## Sus scrofa CYP2C33 Cytochrome P450 2C33

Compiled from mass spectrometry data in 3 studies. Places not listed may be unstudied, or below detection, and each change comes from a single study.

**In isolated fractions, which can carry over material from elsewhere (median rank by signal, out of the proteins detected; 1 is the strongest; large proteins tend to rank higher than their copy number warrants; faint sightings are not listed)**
liver, microsomes: rank 49 of 1000 (2 studies, 44 to 54)
liver, microsomes: rank 270 of 1600 (1 study)

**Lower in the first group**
liver microsomes of Göttingen minipigs | postnatal day 1 vs adult | 3.6-fold (n=4)
liver microsomes of Göttingen minipigs | gestational day 108 vs adult | 9.4-fold (n=4)